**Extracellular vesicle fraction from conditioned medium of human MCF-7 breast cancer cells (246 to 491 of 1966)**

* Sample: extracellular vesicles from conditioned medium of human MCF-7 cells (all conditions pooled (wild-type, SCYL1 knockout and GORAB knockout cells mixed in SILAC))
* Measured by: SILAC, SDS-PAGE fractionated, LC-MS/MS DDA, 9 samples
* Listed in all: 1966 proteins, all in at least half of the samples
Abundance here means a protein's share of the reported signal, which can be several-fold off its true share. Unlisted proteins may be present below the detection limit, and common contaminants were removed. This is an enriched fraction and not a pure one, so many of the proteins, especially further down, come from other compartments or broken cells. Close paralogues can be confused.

* ACACA (Acetyl-CoA carboxylase 1)	0.054%, usual location: cytoplasm and cytosol
* HNRNPK (Heterogeneous nuclear ribonucleoprotein K)	0.053%, usual location: cytoplasm and nucleus
* HTT (Huntingtin)	0.053%, usual location: cytoplasm and nucleus
* TPM3 (Tropomyosin alpha-3 chain)	0.053%, usual location: cytoplasm and cytoskeleton
* HEXB (Beta-hexosaminidase subunit beta)	0.053%, usual location: lysosome and cytoplasmic vesicle
* CCT5 (T-complex protein 1 subunit epsilon)	0.052%, usual location: cytoplasm and cytoskeleton
* SPAG9 (C-Jun-amino-terminal kinase-interacting protein 4)	0.052%, usual location: cytoplasm and perinuclear region
* KARS1 (Lysine--tRNA ligase)	0.051%, usual location: cytoplasm and cytosol
* RAN (GTP-binding nuclear protein Ran)	0.051%, usual location: nucleus and cytoplasm
* MANBA (Beta-mannosidase)	0.051%, usual location: lysosome
* ITGB1 (Integrin beta-1)	0.051%, usual location: cell membrane and cell projection
* BCAM (Basal cell adhesion molecule)	0.05%, usual location: cell membrane
* CLSTN2 (Calsyntenin-2)	0.05%, usual location: postsynaptic cell membrane and endoplasmic reticulum
* UPF1 (Regulator of nonsense transcripts 1)	0.05%, usual location: cytoplasm and p-body
* MCM2 (DNA replication licensing factor MCM2)	0.049%, usual location: nucleus and chromosome
* H3-3A/H3-4/H3C1/… (Histone H3.3)	0.048%, usual location: nucleus and chromosome
* RPLP0/RPLP0P6 (Large ribosomal subunit protein uL10)	0.048%, usual location: nucleus and cytoplasm
* XPOT (Exportin-T)	0.048%, usual location: nucleus and cytoplasm
* HNRNPC (Heterogeneous nuclear ribonucleoproteins C1/C2)	0.048%, usual location: nucleus
* LTA4H (Leukotriene A-4 hydrolase)	0.048%, usual location: cytoplasm
* TPP2 (Tripeptidyl-peptidase 2)	0.047%, usual location: cytoplasm and nucleus
* PAICS (Bifunctional phosphoribosylaminoimidazole carboxylase/phosphoribosylaminoimidazole succinocarboxamide synthetase)	0.047%
* SUPT16H (FACT complex subunit SPT16)	0.046%, usual location: nucleus and chromosome
* PDIA4 (Protein disulfide-isomerase A4)	0.046%, usual location: endoplasmic reticulum and melanosome
* MDH2 (Malate dehydrogenase, mitochondrial)	0.046%, usual location: mitochondrion
* GOT1 (Aspartate aminotransferase, cytoplasmic)	0.046%, usual location: cytoplasm
* APEH (Acylamino-acid-releasing enzyme)	0.046%, usual location: cytoplasm
* PABPC1/PABPC3 (Polyadenylate-binding protein 1)	0.045%, usual location: cytoplasm and stress granule
* IDH1 (Isocitrate dehydrogenase [NADP] cytoplasmic)	0.045%, usual location: cytoplasm and cytosol
* RBBP7 (Histone-binding protein RBBP7)	0.045%, usual location: nucleus
* CAPZB (F-actin-capping protein subunit beta)	0.044%, usual location: cytoplasm and cytoskeleton
* CD63 (CD63 antigen)	0.044%, usual location: cell membrane and lysosome
* IPO9 (Importin-9)	0.044%, usual location: cytoplasm and nucleus
* PSMA2 (Proteasome subunit alpha type-2)	0.044%, usual location: cytoplasm and nucleus
* GLO1 (Lactoylglutathione lyase)	0.044%
* IPO7 (Importin-7)	0.044%, usual location: cytoplasm and nucleus
* XRCC6 (X-ray repair cross-complementing protein 6)	0.043%, usual location: nucleus and chromosome
* PLOD3 (Multifunctional procollagen lysine hydroxylase and glycosyltransferase LH3)	0.043%, usual location: rough endoplasmic reticulum and endoplasmic reticulum
* USO1 (General vesicular transport factor p115)	0.043%, usual location: cytoplasm and cytosol
* DNPEP (Aspartyl aminopeptidase)	0.042%, usual location: cytoplasm
* RPSA (Small ribosomal subunit protein uS2)	0.042%, usual location: cell membrane and cytoplasm
* EIF3C/EIF3CL (Eukaryotic translation initiation factor 3 subunit C)	0.042%, usual location: cytoplasm
* PTPRS (Receptor-type tyrosine-protein phosphatase S)	0.042%, usual location: cell membrane and cell projection
* ANP32B (Acidic leucine-rich nuclear phosphoprotein 32 family member B)	0.042%, usual location: nucleus and cytoplasm
* NASP (Nuclear autoantigenic sperm protein)	0.041%, usual location: cytoplasm and nucleus
* CAPN1 (Calpain-1 catalytic subunit)	0.041%, usual location: cytoplasm and cell membrane
* DDX39B (Spliceosome RNA helicase DDX39B)	0.041%, usual location: nucleus and cytoplasm
* CLUH (Clustered mitochondria protein homolog)	0.041%, usual location: cytoplasm and cytoplasmic granule
* CCT7 (T-complex protein 1 subunit eta)	0.041%, usual location: cytoplasm
* PRDX6 (Peroxiredoxin-6)	0.041%, usual location: cytoplasm and lysosome
* RACK1 (Small ribosomal subunit protein RACK1)	0.041%, usual location: cell membrane and cytoplasm
* PFAS (Phosphoribosylformylglycinamidine synthase)	0.041%, usual location: cytoplasm
* PSMB5 (Proteasome subunit beta type-5)	0.04%, usual location: cytoplasm and nucleus
* LLGL2 (LLGL scribble cell polarity complex component 2)	0.04%, usual location: cytoplasm
* NOMO1/NOMO3/NOMO2 (BOS complex subunit NOMO1)	0.04%, usual location: endoplasmic reticulum
* AP2A1 (AP-2 complex subunit alpha-1)	0.04%, usual location: cell membrane and membrane
* GGH (Gamma-glutamyl hydrolase)	0.04%, usual location: secreted and extracellular space
* TALDO1 (Transaldolase)	0.04%, usual location: nucleus and cytoplasm
* RPL5 (Large ribosomal subunit protein uL18)	0.04%, usual location: cytoplasm and nucleus
* CNDP2 (Cytosolic non-specific dipeptidase)	0.039%, usual location: cytoplasm
* TIMP1 (Metalloproteinase inhibitor 1)	0.039%, usual location: secreted
* FUCA2 (Plasma alpha-L-fucosidase)	0.039%, usual location: secreted
* CD109 (CD109 antigen)	0.039%, usual location: cell membrane
* NT5C2 (Cytosolic purine 5'-nucleotidase)	0.038%, usual location: cytoplasm and cytosol
* HSP90AB2P (Putative heat shock protein HSP 90-beta 2)	0.038%, usual location: cytoplasm
* PSMA3 (Proteasome subunit alpha type-3)	0.038%, usual location: cytoplasm and nucleus
* VPS35 (Vacuolar protein sorting-associated protein 35)	0.037%, usual location: cytoplasm and membrane
* LDLR (Low-density lipoprotein receptor)	0.037%, usual location: cell membrane and membrane
* MAP4 (Microtubule-associated protein 4)	0.037%, usual location: cytoplasm and cytoskeleton
* NCKAP1 (Nck-associated protein 1)	0.037%, usual location: cell membrane and cell projection
* LRP1 (Prolow-density lipoprotein receptor-related protein 1)	0.037%, usual location: cell membrane and membrane
* PARP1 (Poly [ADP-ribose] polymerase 1)	0.037%, usual location: chromosome and nucleus
* HNRNPU (Heterogeneous nuclear ribonucleoprotein U)	0.037%, usual location: nucleus and chromosome
* LGALS3 (Galectin-3)	0.036%, usual location: cytoplasm and nucleus
* PSAP (Prosaposin)	0.036%, usual location: lysosome and secreted
* CLIP1 (CAP-Gly domain-containing linker protein 1)	0.036%, usual location: cytoplasm and cytoskeleton
* GSPT1 (Eukaryotic peptide chain release factor GTP-binding subunit ERF3A)	0.035%
* PSMA5 (Proteasome subunit alpha type-5)	0.035%, usual location: cytoplasm and nucleus
* PSMA4 (Proteasome subunit alpha type-4)	0.035%, usual location: cytoplasm and nucleus
* PSMB3 (Proteasome subunit beta type-3)	0.035%, usual location: cytoplasm and nucleus
* CLIC1 (Chloride intracellular channel protein 1)	0.034%, usual location: nucleus and cytoplasm
* ILF2 (Interleukin enhancer-binding factor 2)	0.034%, usual location: nucleus and nucleolus
* EFTUD2 (116 kDa U5 small nuclear ribonucleoprotein component)	0.034%, usual location: nucleus
* SLC1A5 (Neutral amino acid transporter B(0))	0.034%, usual location: cell membrane and melanosome
* SUPT6H (Transcription elongation factor SPT6)	0.033%, usual location: nucleus
* MCM3 (DNA replication licensing factor MCM3)	0.033%, usual location: nucleus and chromosome
* MCM4 (DNA replication licensing factor MCM4)	0.033%, usual location: nucleus and chromosome
* ESD (S-formylglutathione hydrolase)	0.033%, usual location: cytoplasm and cytoplasmic vesicle
* PLCB3 (1-phosphatidylinositol 4,5-bisphosphate phosphodiesterase beta-3)	0.033%, usual location: cytoplasm and membrane
* ACTR3 (Actin-related protein 3)	0.032%, usual location: cytoplasm and cytoskeleton
* SMC1A (Structural maintenance of chromosomes protein 1A)	0.032%, usual location: nucleus and chromosome
* XYLT2 (Xylosyltransferase 2)	0.032%, usual location: Golgi and secreted
* SEMA4B (Semaphorin-4B)	0.032%, usual location: membrane
* TXNRD1 (Thioredoxin reductase 1, cytoplasmic)	0.032%, usual location: cytoplasm and nucleus
* HMGB1/HMGB1P1 (High mobility group protein B1)	0.032%, usual location: nucleus and chromosome
* SF3B2 (Splicing factor 3B subunit 2)	0.032%, usual location: nucleus
* PSMD3 (26S proteasome non-ATPase regulatory subunit 3)	0.032%
* GSR (Glutathione reductase, mitochondrial)	0.031%, usual location: mitochondrion and cytoplasm
* PLXNB2 (Plexin-B2)	0.031%, usual location: cell membrane
* ROBO1 (Roundabout homolog 1)	0.031%, usual location: cell membrane and cell projection
* PDXK (Pyridoxal kinase)	0.031%, usual location: cytoplasm and cytosol
* GART (Trifunctional purine biosynthetic protein adenosine-3)	0.03%
* NAP1L1 (Nucleosome assembly protein 1-like 1)	0.03%, usual location: nucleus and melanosome
* HDGF (Hepatoma-derived growth factor)	0.03%, usual location: nucleus and cytoplasm
* HSPD1 (60 kDa heat shock protein, mitochondrial)	0.03%, usual location: mitochondrion
* ACO1 (Cytoplasmic aconitate hydratase)	0.03%, usual location: cytoplasm and cytosol
* CORO1B (Coronin-1B)	0.03%, usual location: cytoplasm and cytoskeleton
* PFKP (ATP-dependent 6-phosphofructokinase, platelet type)	0.03%, usual location: cytoplasm
* UGP2 (UTP--glucose-1-phosphate uridylyltransferase)	0.03%, usual location: cytoplasm
* NOTCH3 (Neurogenic locus notch homolog protein 3)	0.03%, usual location: cell membrane and nucleus
* SERPINA5 (Plasma serine protease inhibitor)	0.029%, usual location: secreted and extracellular space
* AP1G1 (AP-1 complex subunit gamma-1)	0.029%, usual location: Golgi and cytoplasmic vesicle
* NOTCH2 (Neurogenic locus notch homolog protein 2)	0.029%, usual location: cell membrane and nucleus
* AP2B1 (AP-2 complex subunit beta)	0.029%, usual location: cell membrane and membrane
* SLC44A2 (Choline transporter-like protein 2)	0.029%, usual location: cell membrane and mitochondrion
* CAPZA1 (F-actin-capping protein subunit alpha-1)	0.029%, usual location: cytoplasm and cytoskeleton
* SEPTIN9 (Septin-9)	0.029%, usual location: cytoplasm and cytoskeleton
* ARMT1 (Damage-control phosphatase ARMT1)	0.029%
* UTRN (Utrophin)	0.028%, usual location: postsynaptic cell membrane and cytoplasm
* SELENBP1 (Methanethiol oxidase)	0.028%, usual location: nucleus and cytoplasm
* DSG2 (Desmoglein-2)	0.028%, usual location: cell membrane and cell junction
* DHX15 (ATP-dependent RNA helicase DHX15)	0.028%, usual location: nucleus and nucleolus
* PPIA (Peptidyl-prolyl cis-trans isomerase A)	0.028%, usual location: cytoplasm and secreted
* HARS1 (Histidine--tRNA ligase, cytoplasmic)	0.028%, usual location: cytoplasm
* ROCK2 (Rho-associated protein kinase 2)	0.028%, usual location: cytoplasm and cell membrane
* GFPT1 (Glutamine--fructose-6-phosphate aminotransferase [isomerizing] 1)	0.028%
* ANP32A (Acidic leucine-rich nuclear phosphoprotein 32 family member A)	0.028%, usual location: nucleus and cytoplasm
* GDI1 (Rab GDP dissociation inhibitor alpha)	0.028%, usual location: cytoplasm and Golgi
* RAP1A (Ras-related protein Rap-1A)	0.028%, usual location: cell membrane and cytoplasm
* RPL12 (Large ribosomal subunit protein uL11)	0.027%, usual location: cytoplasm
* PSMB2 (Proteasome subunit beta type-2)	0.027%, usual location: cytoplasm and nucleus
* SEMA4C (Semaphorin-4C)	0.027%, usual location: postsynaptic density membrane and cytoplasmic vesicle
* EIF5B (Eukaryotic translation initiation factor 5B)	0.027%, usual location: cytoplasm
* MBTPS1 (Membrane-bound transcription factor site-1 protease)	0.027%, usual location: endoplasmic reticulum and Golgi
* MYO6 (Unconventional myosin-VI)	0.027%, usual location: Golgi and nucleus
* DAG1 (Dystroglycan 1)	0.027%, usual location: secreted and extracellular space
* RPS4X/RPS4Y2 (Small ribosomal subunit protein eS4, X isoform)	0.027%, usual location: cytoplasm and nucleus
* SPINT1 (Kunitz-type protease inhibitor 1)	0.027%, usual location: secreted and cytoplasm
* UBE2O ((E3-independent) E2 ubiquitin-conjugating enzyme)	0.027%, usual location: cytoplasm and nucleus
* RRBP1 (Ribosome-binding protein 1)	0.026%, usual location: endoplasmic reticulum
* ISOC1 (Isochorismatase domain-containing protein 1)	0.026%
* SORD (Sorbitol dehydrogenase)	0.026%, usual location: mitochondrion and cell projection
* HEXA (Beta-hexosaminidase subunit alpha)	0.026%, usual location: lysosome
* RPS3A (Small ribosomal subunit protein eS1)	0.026%, usual location: cytoplasm and nucleus
* SFPQ (Splicing factor, proline- and glutamine-rich)	0.026%, usual location: nucleus and cytoplasm
* MAN1A1 (Mannosyl-oligosaccharide 1,2-alpha-mannosidase IA)	0.026%, usual location: Golgi
* OLA1 (Obg-like ATPase 1)	0.026%, usual location: cytoplasm and nucleus
* CACYBP (Calcyclin-binding protein)	0.026%, usual location: nucleus and cytoplasm
* RPS8 (Small ribosomal subunit protein eS8)	0.025%, usual location: cytoplasm and membrane
* ARPC4 (Actin-related protein 2/3 complex subunit 4)	0.025%, usual location: cytoplasm and cytoskeleton
* CNOT1 (CCR4-NOT transcription complex subunit 1)	0.025%, usual location: cytoplasm and p-body
* DNM2 (Dynamin-2)	0.025%, usual location: cytoplasm and cytoskeleton
* FDPS (Farnesyl pyrophosphate synthase)	0.025%, usual location: cytoplasm
* NUDT5 (ADP-sugar pyrophosphatase)	0.025%, usual location: nucleus
* CASK (Peripheral plasma membrane protein CASK)	0.025%, usual location: nucleus and cytoplasm
* PARK7 (Parkinson disease protein 7)	0.025%, usual location: cell membrane and cytoplasm
* PCNA (Proliferating cell nuclear antigen)	0.025%, usual location: nucleus
* HECTD1 (E3 ubiquitin-protein ligase HECTD1)	0.025%
* SORL1 (Sortilin-related receptor)	0.025%, usual location: Golgi and endosome membrane
* PRDX2 (Peroxiredoxin-2)	0.025%, usual location: cytoplasm
* OTUB1 (Ubiquitin thioesterase OTUB1)	0.025%, usual location: cytoplasm
* PSMB4 (Proteasome subunit beta type-4)	0.025%, usual location: cytoplasm and nucleus
* NACA (Nascent polypeptide-associated complex subunit alpha, muscle-specific form)	0.025%, usual location: cytoplasm and nucleus
* PCDH1 (Protocadherin-1)	0.024%, usual location: cell junction and cell membrane
* SLC7A5 (Large neutral amino acids transporter small subunit 1)	0.024%, usual location: apical cell membrane and cell membrane
* RAC1 (Ras-related C3 botulinum toxin substrate 1)	0.024%, usual location: cell membrane and melanosome
* XPO5 (Exportin-5)	0.024%, usual location: nucleus and cytoplasm
* CSDE1 (Cold shock domain-containing protein E1)	0.024%, usual location: cytoplasm and stress granule
* ACTR2 (Actin-related protein 2)	0.024%, usual location: cytoplasm and cytoskeleton
* CD81 (CD81 antigen)	0.024%, usual location: cell membrane and basolateral cell membrane
* JUP (Junction plakoglobin)	0.024%, usual location: cell junction and adherens junction
* STARD10 (START domain-containing protein 10)	0.024%, usual location: cell projection and cilium
* GNB2 (Guanine nucleotide-binding protein G(I)/G(S)/G(T) subunit beta-2)	0.024%, usual location: cytoplasm and perinuclear region
* USP15 (Ubiquitin carboxyl-terminal hydrolase 15)	0.023%, usual location: cytoplasm and nucleus
* PPP1CA (Serine/threonine-protein phosphatase PP1-alpha catalytic subunit)	0.023%, usual location: cytoplasm and nucleus
* SEZ6L2 (Seizure 6-like protein 2)	0.023%, usual location: cell membrane and endoplasmic reticulum
* PGM2 (Phosphopentomutase)	0.023%, usual location: cytoplasm and cytosol
* CDC37 (Hsp90 co-chaperone Cdc37)	0.023%, usual location: cytoplasm
* SFN (14-3-3 protein sigma)	0.023%, usual location: cytoplasm and nucleus
* WARS1 (Tryptophan--tRNA ligase, cytoplasmic)	0.023%, usual location: cytoplasm
* CTNNB1 (Catenin beta-1)	0.023%, usual location: cytoplasm and nucleus
* ARPC1B (Actin-related protein 2/3 complex subunit 1B)	0.023%, usual location: cytoplasm and cytoskeleton
* NAA25 (N-alpha-acetyltransferase 25, NatB auxiliary subunit)	0.023%, usual location: cytoplasm
* PYGL (Glycogen phosphorylase, liver form)	0.023%, usual location: cytoplasm and cytosol
* BAG6 (Large proline-rich protein BAG6)	0.022%, usual location: cytoplasm and cytosol
* SF3A1 (Splicing factor 3A subunit 1)	0.022%, usual location: nucleus
* ST14 (Suppressor of tumorigenicity 14 protein)	0.022%, usual location: membrane
* YWHAQ (14-3-3 protein theta)	0.022%, usual location: cytoplasm
* USP14 (Ubiquitin carboxyl-terminal hydrolase 14)	0.022%, usual location: cytoplasm and cell membrane
* RPS18 (Small ribosomal subunit protein uS13)	0.022%, usual location: cytoplasm
* GSS (Glutathione synthetase)	0.022%
* GNAS (Guanine nucleotide-binding protein G(s) subunit alpha isoforms XLas)	0.022%, usual location: cell membrane and apical cell membrane
* PPIB (Peptidyl-prolyl cis-trans isomerase B)	0.021%, usual location: virion and endoplasmic reticulum
* RPS2 (Small ribosomal subunit protein uS5)	0.021%, usual location: cytoplasm and nucleus
* UBA6 (Ubiquitin-like modifier-activating enzyme 6)	0.021%
* GAPVD1 (GTPase-activating protein and VPS9 domain-containing protein 1)	0.021%, usual location: membrane and endosome
* PDIA6 (Protein disulfide-isomerase A6)	0.021%, usual location: endoplasmic reticulum and cell membrane
* MON2 (Protein MON2 homolog)	0.021%, usual location: early endosome membrane
* SEC24C (Protein transport protein Sec24C)	0.021%, usual location: cytoplasmic vesicle and copii-coated vesicle membrane
* PSMD6 (26S proteasome non-ATPase regulatory subunit 6)	0.021%
* RPS11 (Small ribosomal subunit protein uS17)	0.021%, usual location: cytoplasm and nucleus
* PLCG1 (1-phosphatidylinositol 4,5-bisphosphate phosphodiesterase gamma-1)	0.021%, usual location: cell projection and lamellipodium
* EIF2S3/EIF2S3B (Eukaryotic translation initiation factor 2 subunit 3)	0.02%, usual location: cytoplasm and cytosol
* CCAR2 (Cell cycle and apoptosis regulator protein 2)	0.02%, usual location: nucleus and cytoplasm
* LAP3 (Cytosol aminopeptidase)	0.02%, usual location: cytoplasm
* RPS9 (Small ribosomal subunit protein uS4)	0.02%, usual location: cytoplasm and nucleus
* SMARCC2 (SWI/SNF complex subunit SMARCC2)	0.02%, usual location: nucleus
* UNC45A (Protein unc-45 homolog A)	0.02%, usual location: cytoplasm and perinuclear region
* BIRC6 (Dual E2 ubiquitin-conjugating enzyme/E3 ubiquitin-protein ligase BIRC6)	0.02%, usual location: Golgi and endosome
* PSMD5 (26S proteasome non-ATPase regulatory subunit 5)	0.02%
* FLII (Protein flightless-1 homolog)	0.02%, usual location: nucleus and cytoplasm
* PSMB6 (Proteasome subunit beta type-6)	0.02%, usual location: cytoplasm and nucleus
* PPM1G (Protein phosphatase 1G)	0.02%, usual location: cytoplasm and membrane
* MGAT5 (Alpha-1,6-mannosylglycoprotein 6-beta-N-acetylglucosaminyltransferase A)	0.02%, usual location: Golgi and secreted
* ARHGAP1 (Rho GTPase-activating protein 1)	0.02%, usual location: cytoplasm
* NPEPL1 (Probable aminopeptidase NPEPL1)	0.02%
* SDF4 (45 kDa calcium-binding protein)	0.02%, usual location: Golgi and cytoplasm
* MAN2A1 (Alpha-mannosidase 2)	0.02%, usual location: Golgi
* ME1 (NADP-dependent malic enzyme)	0.02%, usual location: cytoplasm
* CEMIP2 (Cell surface hyaluronidase CEMIP2)	0.02%, usual location: cell membrane
* DARS1 (Aspartate--tRNA ligase, cytoplasmic)	0.02%, usual location: cytoplasm and cytosol
* CTSL (Procathepsin L)	0.02%, usual location: lysosome and apical cell membrane
* NANS (N-acetylneuraminate-9-phosphate synthase)	0.019%
* SSB (Lupus La protein)	0.019%, usual location: nucleus
* CAP1 (Adenylyl cyclase-associated protein 1)	0.019%, usual location: cell membrane
* SEPTIN2 (Septin-2)	0.019%, usual location: cytoplasm and cytoskeleton
* PSMB7 (Proteasome subunit beta type-7)	0.019%, usual location: cytoplasm and nucleus
* DDR1 (Epithelial discoidin domain-containing receptor 1)	0.019%, usual location: cell membrane and secreted
* EIF2S1 (Eukaryotic translation initiation factor 2 subunit 1)	0.019%, usual location: cytoplasm and stress granule
* GTF2I (General transcription factor II-I)	0.019%, usual location: cytoplasm and nucleus
* CA2 (Carbonic anhydrase 2)	0.019%, usual location: cytoplasm and cell membrane
* HNRNPF (Heterogeneous nuclear ribonucleoprotein F)	0.019%, usual location: nucleus and nucleoplasm
* CUL3 (Cullin-3)	0.019%, usual location: nucleus and Golgi
* CPSF1 (Cleavage and polyadenylation specificity factor subunit 1)	0.019%, usual location: nucleus and nucleoplasm
* MYOF (Myoferlin)	0.019%, usual location: cell membrane and nucleus
* MOV10 (Helicase MOV-10)	0.018%, usual location: cytoplasm and p-body
* PAM (Peptidyl-glycine alpha-amidating monooxygenase)	0.018%, usual location: cytoplasmic vesicle and secretory vesicle membrane
* TRIM4 (E3 ubiquitin-protein ligase TRIM4)	0.018%, usual location: cytoplasm
* CORO1C (Coronin-1C)	0.018%, usual location: cell membrane and cell projection
* SARS1 (Serine--tRNA ligase, cytoplasmic)	0.018%, usual location: cytoplasm and nucleus
* PSME1 (Proteasome activator complex subunit 1)	0.018%
* PROM2 (Prominin-2)	0.018%, usual location: apical cell membrane and basolateral cell membrane
* MARS1 (Methionine--tRNA ligase, cytoplasmic)	0.018%, usual location: cytoplasm and cytosol
* RUVBL1 (RuvB-like 1)	0.018%, usual location: nucleus and nucleoplasm
* RPL7 (Large ribosomal subunit protein uL30)	0.018%, usual location: cytoplasm
* SSRP1 (FACT complex subunit SSRP1)	0.018%, usual location: nucleus and nucleolus